5577094 Rho guanine dissociation factor in Aedes aegypti

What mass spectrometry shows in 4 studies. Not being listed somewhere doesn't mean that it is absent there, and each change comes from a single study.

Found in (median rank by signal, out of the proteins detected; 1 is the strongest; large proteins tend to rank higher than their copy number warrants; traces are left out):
Aag-2 cells: rank 290 of 1400 (1 study)
midgut: rank 420 of 2900 (1 study)
Aag-2 cells (Aedes aegypti with Chikungunya virus): rank 340 of 1300 (1 study)
larva: rank 330 of 860 (1 study)
embryo (Aedes aegypti with Wolbachia pipientis): rank 400 of 1000 (1 study)
testis (Aedes aegypti with Wolbachia pipientis): rank 1200 of 2400 (1 study)